DPYSL3, Dihydropyrimidinase like 3, Canis lupus

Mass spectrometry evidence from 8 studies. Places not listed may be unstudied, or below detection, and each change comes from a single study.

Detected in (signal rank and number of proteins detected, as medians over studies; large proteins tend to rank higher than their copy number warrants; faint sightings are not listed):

• endothelial colony-forming cells  #200 of 7200 (1 study)
• MDCK cells (Canis lupus familiaris with Influenza A virus)  #240 of 1300 (1 study)
• SI-6 cells (Canis lupus familiaris with Influenza A virus)  #270 of 1300 (1 study)
• mammary tumor  #640 of 2000 (1 study)

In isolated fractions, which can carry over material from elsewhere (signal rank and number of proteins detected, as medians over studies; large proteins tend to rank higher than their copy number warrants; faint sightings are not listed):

• adipose-derived mesenchymal stem cells, culture medium  #82 of 580 (2 studies, 63 to 100)
• dog uterine stromal cells, extracellular vesicles  #460 of 2200 (1 study)

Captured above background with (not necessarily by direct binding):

• OSBP-TurboID vs wild-type cells without TurboID [streptavidin pull-downs from canine MDCK cells stably expressing OSBP-TurboID-HA vs streptavidin pull-downs from wild-type canine MDCK cells without TurboID]: 16× (n=3)
• Pals1-APEX2-EGFP with H2O2 (0 min) vs no-peroxide control [streptavidin pull-downs of APEX2 proximity-labelled proteins from MDCK-II cells]: quantified only in Pals1 0 min (n=3)